**Arabidopsis thaliana ER membrane protein complex subunit 7 homolog (At4g32130)**

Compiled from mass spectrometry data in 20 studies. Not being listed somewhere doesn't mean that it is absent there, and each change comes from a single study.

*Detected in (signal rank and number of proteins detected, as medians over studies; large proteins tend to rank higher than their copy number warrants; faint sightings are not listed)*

* rosette	no. 1600 of 4600 (2 studies, 1500 to 1700)
* seed	no. 2500 of 7800 (1 study)
* whole plant	no. 2200 of 4300 (3 studies, 2100 to 3100)
* seedling	no. 2300 of 4400 (4 studies, 1200 to 4100)
* root	no. 2700 of 5700 (6 studies, 1900 to 4400)
* shoot	no. 3200 of 5200 (2 studies, 2800 to 3500)

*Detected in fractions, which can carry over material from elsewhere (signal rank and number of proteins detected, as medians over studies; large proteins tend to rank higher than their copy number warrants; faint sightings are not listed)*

* seed, polysomes	no. 1800 of 6400 (1 study)

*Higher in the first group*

* var1-1 mutant vs wild type, under cold stress at 12 °C, in whole Arabidopsis thaliana plants: 2.2× (n=3)

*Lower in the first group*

* Cvi-0 vs Col-0, imbibed seeds, polysomal fraction, in seeds of Arabidopsis thaliana accession Cvi-0 vs seeds of Arabidopsis thaliana accession Col-0: 2.1× (n=3)
* carbon starvation vs control with carbon, in atg5 knockout, in Arabidopsis thaliana plants: 2.5× (n=4)
* nitrogen starvation vs control with nitrogen, in atg5 knockout, in Arabidopsis thaliana plants: 3.1× (n=4)
* carbon starvation vs control with carbon, in atg7 knockout, in Arabidopsis thaliana plants: 2.4× (n=4)
* nitrogen starvation vs control with nitrogen, in atg7 knockout, in Arabidopsis thaliana plants: 4.5× (n=4)
* carbon starvation vs control with carbon, in atg8 nine-gene mutant, in Arabidopsis thaliana plants: 2× (n=4)

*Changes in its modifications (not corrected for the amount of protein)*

* K111 ubiquitination (K-ε-GG) (Q8VY97): dexamethasone (10 µM, 6 h, VND7 induction) vs mock, in VND7-VP16-GR line, in 10-day-old Arabidopsis thaliana seedlings: quantified only in VND7 DEX (n=4)